Family with sequence similarity 91 member A1 (FAM91A1), Bos taurus

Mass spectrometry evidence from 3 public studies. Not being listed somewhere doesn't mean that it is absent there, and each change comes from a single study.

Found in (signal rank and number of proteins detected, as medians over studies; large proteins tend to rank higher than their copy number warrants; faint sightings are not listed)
• arcuate nucleus  no. 1500 of 4300 (1 study)
• anterior pituitary  no. 2500 of 3800 (1 study)
• kidney  no. 3000 of 5200 (1 study)